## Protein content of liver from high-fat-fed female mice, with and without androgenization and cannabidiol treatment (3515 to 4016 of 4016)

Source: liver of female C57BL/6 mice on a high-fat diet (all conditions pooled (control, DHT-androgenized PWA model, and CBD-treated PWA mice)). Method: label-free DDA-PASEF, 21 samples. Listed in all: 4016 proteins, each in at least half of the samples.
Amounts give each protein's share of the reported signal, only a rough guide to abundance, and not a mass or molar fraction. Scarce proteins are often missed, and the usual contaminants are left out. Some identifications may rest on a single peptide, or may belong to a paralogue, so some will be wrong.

| symbol | amount (ppm) | detected in |
| --- | --- | --- |
| Fto | 8.4 | 15/21 |
| Synrg | 8.3 | 15/21 |
| Gabarapl2 | 8.3 | 20/21 |
| Osbpl11 | 8.3 | 20/21 |
| Grcc10 | 8.3 | 17/21 |
| H2-T23 | 8.3 | 21/21 |
| Psmd10 | 8.3 | 21/21 |
| Wdr77 | 8.3 | 19/21 |
| Scaf8 | 8.3 | 19/21 |
| Rsrc1 | 8.2 | 14/21 |
| Cpsf7 | 8.2 | 18/21 |
| Sil1 | 8.2 | 21/21 |
| Nfyb | 8.2 | 17/21 |
| Mtnd5 | 8.2 | 20/21 |
| Klhl22 | 8.2 | 14/21 |
| Pelo | 8.2 | 13/21 |
| Tbrg4 | 8.2 | 21/21 |
| Lect2 | 8.2 | 19/21 |
| Tacc1 | 8.2 | 12/21 |
| Chkb | 8.2 | 21/21 |
| Nup43 | 8.2 | 21/21 |
| Rbks | 8.2 | 21/21 |
| P01638 | 8.1 | 16/21 |
| Exosc7 | 8.1 | 20/21 |
| Cert1 | 8.1 | 21/21 |
| Arvcf | 8.1 | 17/21 |
| Herc4 | 8.1 | 13/21 |
| Stk3 | 8.1 | 14/21 |
| Ppip5k2 | 8 | 17/21 |
| Luzp1 | 8 | 13/21 |
| Nmnat3 | 8 | 16/21 |
| Vps13c | 8 | 21/21 |
| Dnph1 | 8 | 21/21 |
| Tgfbi | 8 | 20/21 |
| Arid1a | 8 | 21/21 |
| Selenos | 7.9 | 21/21 |
| Stx18 | 7.9 | 19/21 |
| Cygb | 7.9 | 14/21 |
| Stat2 | 7.9 | 19/21 |
| Sars2 | 7.8 | 20/21 |
| Nelfa | 7.8 | 21/21 |
| Hspa14 | 7.8 | 13/21 |
| Rsl1d1 | 7.8 | 21/21 |
| Hdac2 | 7.8 | 16/21 |
| Stxbp1 | 7.8 | 21/21 |
| Ppil4 | 7.8 | 16/21 |
| Hnf1a | 7.7 | 19/21 |
| Lyar | 7.7 | 18/21 |
| Plvap | 7.7 | 14/21 |
| Rae1 | 7.7 | 19/21 |
| Nelfe | 7.7 | 12/21 |
| Llgl2 | 7.7 | 11/21 |
| Rabgef1 | 7.7 | 14/21 |
| S100a16 | 7.7 | 17/21 |
| Cdkn1b | 7.6 | 20/21 |
| Bcas2 | 7.6 | 21/21 |
| Sp100 | 7.6 | 12/21 |
| Mrpl21 | 7.6 | 13/21 |
| Rcn3 | 7.5 | 20/21 |
| Rdh13 | 7.5 | 20/21 |
| Mib1 | 7.5 | 13/21 |
| Dtd1 | 7.5 | 12/21 |
| Adpgk | 7.5 | 14/21 |
| Aamdc | 7.4 | 12/21 |
| Sumf1 | 7.4 | 15/21 |
| Trappc12 | 7.4 | 14/21 |
| Fads6 | 7.4 | 13/21 |
| Arhgef1 | 7.4 | 14/21 |
| Phkg2 | 7.4 | 21/21 |
| Myd88 | 7.4 | 14/21 |
| Prps2 | 7.4 | 20/21 |
| Rpap3 | 7.4 | 17/21 |
| Dctn4 | 7.4 | 14/21 |
| Ttc32 | 7.3 | 21/21 |
| Mboat7 | 7.3 | 12/21 |
| Ivns1abp | 7.2 | 11/21 |
| Oard1 | 7.2 | 13/21 |
| Itih3 | 7.2 | 18/21 |
| Pvalb | 7.2 | 17/21 |
| Jpt1 | 7.2 | 18/21 |
| Ccny | 7.2 | 20/21 |
| Kpna2 | 7.2 | 21/21 |
| Osgep | 7.2 | 18/21 |
| Agfg1 | 7.2 | 18/21 |
| Taf9b/Taf9 | 7.2 | 18/21 |
| P4ha1 | 7.2 | 12/21 |
| Dpp9 | 7.1 | 12/21 |
| Arfgef1 | 7.1 | 20/21 |
| Nop10 | 7.1 | 17/21 |
| Vps37b | 7.1 | 18/21 |
| Dop1b | 7.1 | 19/21 |
| Vhl | 7.1 | 12/21 |
| Zc3h18 | 7.1 | 19/21 |
| Tnpo3 | 7.1 | 18/21 |
| Ifit3 | 7 | 21/21 |
| Elovl2 | 7 | 19/21 |
| Akr1b8 | 7 | 11/21 |
| Dkc1 | 7 | 19/21 |
| Pgam5 | 7 | 13/21 |
| Vps52 | 7 | 15/21 |
| Jak1 | 7 | 11/21 |
| Sowahc | 7 | 11/21 |
| Lztfl1 | 6.9 | 13/21 |
| Daam1 | 6.9 | 12/21 |
| Myorg | 6.9 | 11/21 |
| Erlec1 | 6.9 | 13/21 |
| Dpysl3 | 6.9 | 14/21 |
| Lipt1 | 6.9 | 20/21 |
| Chtop | 6.9 | 21/21 |
| Cars2 | 6.9 | 17/21 |
| Mrpl44 | 6.9 | 17/21 |
| Irf2bp2 | 6.9 | 12/21 |
| Hbs1l | 6.8 | 19/21 |
| Nr3c1 | 6.8 | 18/21 |
| Mrpl2 | 6.8 | 12/21 |
| Znf638 | 6.8 | 21/21 |
| Bcam | 6.8 | 17/21 |
| Surf1 | 6.8 | 14/21 |
| Vma22 | 6.8 | 19/21 |
| Mrpl14 | 6.8 | 20/21 |
| Cnp | 6.8 | 13/21 |
| Akr1b7 | 6.8 | 11/21 |
| Stmn1 | 6.8 | 14/21 |
| Uba6 | 6.7 | 13/21 |
| Rbm26 | 6.7 | 19/21 |
| Rragc | 6.7 | 20/21 |
| Stx2 | 6.7 | 14/21 |
| Dnajc22 | 6.7 | 19/21 |
| Mcu | 6.7 | 12/21 |
| Gnb1 | 6.7 | 11/21 |
| Igkv12-41 | 6.7 | 14/21 |
| Ptpn23 | 6.7 | 14/21 |
| Zfpl1 | 6.6 | 15/21 |
| Csnk2a2 | 6.6 | 19/21 |
| Map7 | 6.6 | 17/21 |
| Ciao1 | 6.6 | 20/21 |
| Xiap | 6.6 | 17/21 |
| Mpi | 6.6 | 19/21 |
| Smarca5 | 6.6 | 14/21 |
| Nek9 | 6.6 | 11/21 |
| Man1a2 | 6.6 | 12/21 |
| Raver1 | 6.6 | 14/21 |
| Arhgap35 | 6.5 | 14/21 |
| Smpdl3a | 6.5 | 20/21 |
| Ebna1bp2 | 6.5 | 21/21 |
| Aimp2 | 6.5 | 21/21 |
| Osbpl9 | 6.4 | 20/21 |
| Mgat2 | 6.4 | 12/21 |
| Cwc27 | 6.4 | 20/21 |
| Tp53bp2 | 6.4 | 14/21 |
| G6pdx | 6.4 | 13/21 |
| Kiaa1671 | 6.4 | 12/21 |
| H2-Aa | 6.4 | 17/21 |
| Shroom1 | 6.3 | 15/21 |
| Acot9 | 6.3 | 13/21 |
| Ppl | 6.3 | 12/21 |
| Csnk1a1 | 6.3 | 11/21 |
| Pid1 | 6.3 | 16/21 |
| Nubp1 | 6.3 | 18/21 |
| Orm1 | 6.3 | 20/21 |
| Ablim1 | 6.2 | 18/21 |
| Optn | 6.2 | 13/21 |
| Mtif2 | 6.2 | 21/21 |
| Ptpn1 | 6.2 | 12/21 |
| Cbx5 | 6.2 | 13/21 |
| Cradd | 6.2 | 19/21 |
| Fam83h | 6.1 | 19/21 |
| Srpk2 | 6.1 | 14/21 |
| Msrb3 | 6.1 | 17/21 |
| Plin5 | 6.1 | 18/21 |
| Tap1 | 6.1 | 13/21 |
| Gmds | 6.1 | 12/21 |
| Appl1 | 6.1 | 18/21 |
| Birc6 | 6.1 | 18/21 |
| Stk25 | 6.1 | 18/21 |
| Reep5 | 6.1 | 20/21 |
| B4galnt1 | 6 | 17/21 |
| Saysd1 | 6 | 16/21 |
| Dnajc25 | 6 | 13/21 |
| Washc3 | 6 | 20/21 |
| Nudcd1 | 6 | 18/21 |
| Creb3l3 | 6 | 12/21 |
| Retreg2 | 5.9 | 20/21 |
| Capn7 | 5.9 | 11/21 |
| Sirpa | 5.9 | 18/21 |
| G6pd2 | 5.9 | 14/21 |
| Slc16a10 | 5.9 | 11/21 |
| Esyt2 | 5.9 | 13/21 |
| Efr3a | 5.9 | 11/21 |
| Vps37c | 5.9 | 17/21 |
| Pfkp | 5.9 | 18/21 |
| Arfgap3 | 5.9 | 15/21 |
| Rbbp6 | 5.8 | 13/21 |
| Hspbp1 | 5.8 | 20/21 |
| Dpy19l1 | 5.8 | 15/21 |
| Gtpbp1 | 5.8 | 17/21 |
| Stxbp2 | 5.8 | 12/21 |
| Pck2 | 5.8 | 12/21 |
| Tor1a | 5.8 | 19/21 |
| Tor1b | 5.7 | 13/21 |
| Klc1 | 5.7 | 11/21 |
| Lnpep | 5.7 | 11/21 |
| Csf1r | 5.7 | 21/21 |
| Gapvd1 | 5.7 | 13/21 |
| Pisd | 5.7 | 14/21 |
| Akap12 | 5.7 | 14/21 |
| Cdkal1 | 5.7 | 14/21 |
| Slc3a1 | 5.6 | 17/21 |
| Cd5l | 5.6 | 13/21 |
| Cstf1 | 5.6 | 17/21 |
| Ubp1 | 5.6 | 12/21 |
| Rab3gap1 | 5.6 | 14/21 |
| Ube2z | 5.6 | 17/21 |
| P01644 | 5.6 | 15/21 |
| Wdr91 | 5.6 | 19/21 |
| Gcc2 | 5.6 | 20/21 |
| Gtf2a1 | 5.6 | 17/21 |
| Plcg1 | 5.5 | 15/21 |
| Mapkapk3 | 5.5 | 13/21 |
| Abhd12 | 5.5 | 12/21 |
| Nadsyn1 | 5.5 | 11/21 |
| Arhgap42 | 5.5 | 20/21 |
| Cd163 | 5.5 | 15/21 |
| Nid1 | 5.5 | 13/21 |
| Rp2 | 5.5 | 17/21 |
| Cherp | 5.4 | 14/21 |
| Tut7 | 5.4 | 18/21 |
| Tap2 | 5.4 | 18/21 |
| Acot11 | 5.3 | 17/21 |
| Ppp6c | 5.3 | 14/21 |
| Pip4k2c | 5.3 | 12/21 |
| P04945 | 5.3 | 15/21 |
| Plcb1 | 5.3 | 17/21 |
| Ier3ip1 | 5.2 | 11/21 |
| St6gal1 | 5.2 | 12/21 |
| Eif4g3 | 5.2 | 13/21 |
| Idnk | 5.2 | 19/21 |
| Prune1 | 5.2 | 17/21 |
| Med30 | 5.2 | 17/21 |
| Zfyve1 | 5.2 | 14/21 |
| L3hypdh | 5.2 | 19/21 |
| Ltf | 5.2 | 13/21 |
| Retreg3 | 5.2 | 16/21 |
| Fbxo7 | 5.2 | 17/21 |
| Rufy1 | 5.1 | 13/21 |
| Elac2 | 5.1 | 13/21 |
| Upf2 | 5.1 | 20/21 |
| Parp4 | 5.1 | 12/21 |
| Tars3 | 5.1 | 12/21 |
| Zfand2b | 5.1 | 19/21 |
| Fkbp9 | 5.1 | 12/21 |
| Xrcc1 | 5.1 | 12/21 |
| Bco2 | 5.1 | 12/21 |
| Pycard | 5.1 | 20/21 |
| Amy1 | 5 | 18/21 |
| Ctbs | 5 | 12/21 |
| Slc12a7 | 5 | 12/21 |
| Fas | 5 | 11/21 |
| Stx6 | 5 | 11/21 |
| Fut11 | 5 | 18/21 |
| Mbd3 | 4.9 | 18/21 |
| Slc6a6 | 4.9 | 11/21 |
| Tprkb | 4.9 | 18/21 |
| Akap9 | 4.9 | 20/21 |
| Rbfox2/Rbfox1 | 4.9 | 18/21 |
| Sh3kbp1 | 4.9 | 14/21 |
| Gbp2 | 4.8 | 21/21 |
| Csnk1g2/Csnk1g3 | 4.8 | 12/21 |
| Itgb3 | 4.8 | 12/21 |
| Gtf2f1 | 4.8 | 13/21 |
| Tifa | 4.8 | 15/21 |
| Bloc1s3 | 4.8 | 15/21 |
| Adam10 | 4.8 | 11/21 |
| Gatad2a | 4.8 | 15/21 |
| Epb41l5 | 4.7 | 20/21 |
| Arrb2 | 4.7 | 13/21 |
| Scyl1 | 4.7 | 12/21 |
| Smoc1 | 4.7 | 12/21 |
| Eif3m | 4.7 | 20/21 |
| Ago2 | 4.7 | 12/21 |
| Treml1 | 4.7 | 17/21 |
| C4bpa | 4.7 | 13/21 |
| Fmo4 | 4.7 | 18/21 |
| Ube2b | 4.6 | 13/21 |
| Ttc9c | 4.6 | 20/21 |
| Marcksl1 | 4.6 | 19/21 |
| Gngt2 | 4.6 | 12/21 |
| Ncf2 | 4.6 | 18/21 |
| Psph | 4.6 | 11/21 |
| Nup133 | 4.6 | 12/21 |
| Ppp1r11 | 4.5 | 17/21 |
| Lmf2 | 4.5 | 13/21 |
| Vps16 | 4.5 | 12/21 |
| Kif2a | 4.5 | 13/21 |
| Fbln5 | 4.5 | 15/21 |
| Nup35 | 4.5 | 16/21 |
| Cbfb | 4.5 | 11/21 |
| Fnbp1l | 4.4 | 15/21 |
| Magi3 | 4.4 | 12/21 |
| Tefm | 4.4 | 13/21 |
| Galnt1 | 4.4 | 12/21 |
| Cnbp | 4.3 | 12/21 |
| Sgf29 | 4.3 | 14/21 |
| Thumpd3 | 4.3 | 17/21 |
| Pja1 | 4.3 | 15/21 |
| Cactin | 4.3 | 12/21 |
| Stx16 | 4.3 | 20/21 |
| Exosc1 | 4.3 | 14/21 |
| Gtf2e1 | 4.3 | 15/21 |
| Pus1 | 4.3 | 12/21 |
| Elmo3 | 4.3 | 13/21 |
| Polr2h | 4.3 | 17/21 |
| Adipoq | 4.3 | 17/21 |
| Synj1 | 4.2 | 13/21 |
| Stk38 | 4.2 | 13/21 |
| Polr1c | 4.2 | 16/21 |
| C9 | 4.2 | 14/21 |
| Mcam | 4.2 | 14/21 |
| Eif4ebp2 | 4.2 | 17/21 |
| Tm9sf1 | 4.1 | 11/21 |
| Cyth1 | 4.1 | 12/21 |
| Usp8 | 4.1 | 13/21 |
| Grn | 4.1 | 13/21 |
| Sun2 | 4.1 | 17/21 |
| Smim15 | 4.1 | 12/21 |
| Cox17 | 4.1 | 14/21 |
| Lad1 | 4.1 | 12/21 |
| Bltp3b | 4.1 | 13/21 |
| Vps35l | 4.1 | 12/21 |
| Dhx30 | 4 | 13/21 |
| Degs1 | 4 | 11/21 |
| Q9D7E4 | 4 | 12/21 |
| Ripk1 | 3.9 | 12/21 |
| Cd81 | 3.9 | 18/21 |
| Basp1 | 3.9 | 14/21 |
| Hars2 | 3.9 | 19/21 |
| Pex13 | 3.9 | 18/21 |
| Ogfod3 | 3.9 | 11/21 |
| C1rl | 3.9 | 12/21 |
| Cmtr1 | 3.8 | 13/21 |
| Eif2d | 3.8 | 11/21 |
| Nup37 | 3.8 | 14/21 |
| Slc33a1 | 3.8 | 13/21 |
| Nfkb1 | 3.8 | 12/21 |
| Il6st | 3.8 | 12/21 |
| Slc22a7 | 3.8 | 13/21 |
| Relch | 3.8 | 18/21 |
| Heatr3 | 3.8 | 13/21 |
| Pum2 | 3.7 | 12/21 |
| Snta1 | 3.7 | 12/21 |
| Ankfy1 | 3.7 | 12/21 |
| Atg12 | 3.7 | 17/21 |
| Cpsf1 | 3.7 | 11/21 |
| Clic5 | 3.7 | 11/21 |
| Vcam1 | 3.7 | 13/21 |
| Ptpra | 3.6 | 14/21 |
| Fbxo3 | 3.6 | 11/21 |
| Nmt2 | 3.6 | 13/21 |
| Tapt1 | 3.6 | 14/21 |
| Irf2bpl | 3.6 | 12/21 |
| Brcc3 | 3.6 | 18/21 |
| Dip2b | 3.6 | 15/21 |
| Bin3 | 3.6 | 11/21 |
| Uqcc5 | 3.5 | 12/21 |
| Cnot2 | 3.5 | 12/21 |
| Lars2 | 3.5 | 12/21 |
| Szrd1 | 3.5 | 19/21 |
| Card19 | 3.5 | 11/21 |
| Cdk6 | 3.5 | 11/21 |
| Tmem120a | 3.5 | 18/21 |
| Sfr1 | 3.5 | 11/21 |
| Ttyh2 | 3.4 | 13/21 |
| Inpp5b | 3.4 | 16/21 |
| Camk1 | 3.4 | 20/21 |
| Cul4b | 3.4 | 13/21 |
| Ntpcr | 3.4 | 11/21 |
| Gimd1 | 3.4 | 11/21 |
| Sgk2 | 3.4 | 15/21 |
| Sptb | 3.4 | 12/21 |
| Larp7 | 3.4 | 18/21 |
| Gosr1 | 3.4 | 11/21 |
| Polr2e | 3.3 | 12/21 |
| Ptprc | 3.3 | 12/21 |
| Prmt5 | 3.3 | 12/21 |
| Cad | 3.3 | 17/21 |
| Nt5c2 | 3.3 | 12/21 |
| Ubac1 | 3.3 | 16/21 |
| F8a1 | 3.3 | 12/21 |
| Gdap2 | 3.3 | 14/21 |
| Becn1 | 3.3 | 12/21 |
| Ppp1r10 | 3.2 | 18/21 |
| Atxn10 | 3.2 | 13/21 |
| Slc25a24 | 3.2 | 15/21 |
| Nop2 | 3.2 | 11/21 |
| Psme4 | 3.2 | 18/21 |
| Lims2 | 3.2 | 14/21 |
| Map2k4 | 3.1 | 13/21 |
| Ubl3 | 3.1 | 12/21 |
| Fmc1 | 3.1 | 12/21 |
| Sik3 | 3.1 | 13/21 |
| Stab2 | 3.1 | 12/21 |
| Ubxn6 | 3.1 | 11/21 |
| Trip12 | 3.1 | 17/21 |
| Wdr5 | 3.1 | 12/21 |
| Lrrc40 | 3.1 | 11/21 |
| Kin | 3 | 16/21 |
| Atp6ap2 | 3 | 14/21 |
| Gjb2 | 3 | 12/21 |
| Ddx47 | 3 | 11/21 |
| Ncbp1 | 3 | 15/21 |
| Abcg8 | 3 | 16/21 |
| P01660 | 2.9 | 15/21 |
| Fundc2 | 2.9 | 12/21 |
| Elp4 | 2.9 | 17/21 |
| Ptpmt1 | 2.9 | 12/21 |
| Dut | 2.9 | 17/21 |
| Hectd3 | 2.9 | 12/21 |
| Nub1 | 2.9 | 16/21 |
| Dnajc28 | 2.9 | 12/21 |
| Pomp | 2.9 | 12/21 |
| Ipo9 | 2.9 | 11/21 |
| Usp7 | 2.9 | 11/21 |
| Slc25a17 | 2.9 | 12/21 |
| Fam210b | 2.8 | 12/21 |
| Tpd52l1 | 2.8 | 15/21 |
| Washc5 | 2.8 | 11/21 |
| Fermt3 | 2.8 | 12/21 |
| Zranb2 | 2.8 | 13/21 |
| Mrpl30 | 2.8 | 11/21 |
| Pi4k2a | 2.8 | 13/21 |
| Entpd8 | 2.7 | 18/21 |
| RtcA | 2.7 | 11/21 |
| Ppp2r1b | 2.7 | 15/21 |
| Naalad2 | 2.7 | 12/21 |
| Cybc1 | 2.7 | 13/21 |
| Vrk3 | 2.7 | 11/21 |
| Copz2 | 2.7 | 13/21 |
| Q9CYI0 | 2.7 | 20/21 |
| Hspa1l | 2.7 | 12/21 |
| C1s1 | 2.7 | 13/21 |
| Lsp1 | 2.6 | 13/21 |
| Parp14 | 2.6 | 11/21 |
| Sympk | 2.6 | 13/21 |
| Cst7 | 2.6 | 12/21 |
| Gvin1 | 2.6 | 14/21 |
| Prmt1 | 2.5 | 11/21 |
| Pex16 | 2.4 | 12/21 |
| Pik3r4 | 2.4 | 13/21 |
| Oxld1 | 2.4 | 13/21 |
| Eif4e2 | 2.4 | 12/21 |
| Ankle2 | 2.3 | 11/21 |
| Srpk1 | 2.3 | 12/21 |
| Vkorc1l1 | 2.3 | 11/21 |
| Pds5a | 2.3 | 11/21 |
| Ep300/Crebbp | 2.3 | 11/21 |
| Oit3 | 2.3 | 15/21 |
| Lias | 2.2 | 12/21 |
| Camk2g | 2.2 | 18/21 |
| Ints12 | 2.2 | 12/21 |
| Cnot7 | 2.1 | 13/21 |
| Marchf5 | 2.1 | 13/21 |
| Stat5b | 2.1 | 16/21 |
| Ints6 | 2.1 | 17/21 |
| Itga3 | 2 | 11/21 |
| Cemip2 | 2 | 13/21 |
| Rimoc1 | 2 | 15/21 |
| Daglb | 2 | 12/21 |
| Wdr26 | 2 | 14/21 |
| Bysl | 2 | 14/21 |
| Alg13 | 2 | 11/21 |
| Chid1 | 2 | 12/21 |
| Arih2 | 1.9 | 14/21 |
| Wdr81 | 1.9 | 11/21 |
| Gucy1b1 | 1.9 | 11/21 |
| Mcm6 | 1.8 | 11/21 |
| Prkaca | 1.8 | 16/21 |
| Slc39a7 | 1.7 | 12/21 |
| Ptprd | 1.6 | 12/21 |
| Bckdk | 1.6 | 11/21 |
| Ppp1r8 | 1.6 | 12/21 |
| Tsc1 | 1.5 | 12/21 |
| Coch | 1.5 | 11/21 |
| Cds2 | 1.5 | 16/21 |
| Nhsl3 | 1.5 | 17/21 |
| Usp19 | 1.3 | 11/21 |
| Zw10 | 1.3 | 12/21 |
| Slco1a4 | 1.3 | 12/21 |
| Gucy1a1 | 1.2 | 11/21 |
| Coq8b | 1.2 | 11/21 |
| Inppl1 | 1.2 | 12/21 |
| Gatad2b | 1.1 | 11/21 |
| Arhgap5 | 1 | 11/21 |
| Exoc2 | 1 | 11/21 |
| Hip1 | 1 | 12/21 |
| Arap1 | 1 | 11/21 |
| Ntm | 0.99 | 11/21 |
| Rnf214 | 0.98 | 11/21 |
| Uqcc4 | 0.93 | 13/21 |
| Mms19 | 0.7 | 11/21 |
| Arhgef10l | 0.7 | 11/21 |
| Arfrp1 | 0.63 | 12/21 |
| Irf6 | 0.49 | 13/21 |